**Rattus norvegicus Unc5c – Netrin receptor UNC5C**

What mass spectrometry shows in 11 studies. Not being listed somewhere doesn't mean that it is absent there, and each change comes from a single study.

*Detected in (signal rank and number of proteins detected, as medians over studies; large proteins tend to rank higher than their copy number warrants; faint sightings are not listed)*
* cultured neuronal cells  #2500 of 6300 (1 study)
* frontal cortex  #3100 of 6700 (1 study)
* neurointermediate lobe of pituitary  #3500 of 7400 (2 studies, 2900 to 4100)
* spinal cord  #3500 of 5700 (2 studies, 2800 to 4200)
* INS-1E cells  #5000 of 10000 (1 study)
* hippocampus  #4600 of 8000 (3 studies, 3500 to 4800)

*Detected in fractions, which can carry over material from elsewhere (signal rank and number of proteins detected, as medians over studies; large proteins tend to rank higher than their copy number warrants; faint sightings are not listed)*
* cultured neuronal cells, culture medium  #480 of 2900 (1 study)
* INS-1E cells, nucleus  #2600 of 9300 (1 study)

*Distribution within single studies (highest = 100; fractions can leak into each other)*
* fractions of INS-1E cells: nucleus 100, membranes 65, whole 29, cytoplasm 17

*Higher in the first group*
* VAMP7 knockout vs wild type, in secreted proteins in the culture medium of rat PC12 cells: 3.6x (n=3)

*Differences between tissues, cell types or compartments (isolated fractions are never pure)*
* cytoplasm vs total lysate, in Rattus norvegicus INS-1E cells: 2.5x lower (n=3)
* membrane fraction vs total lysate, in Rattus norvegicus INS-1E cells: 1.8x higher (n=3)
* nucleus vs total lysate, in Rattus norvegicus INS-1E cells: 3.1x higher (n=3)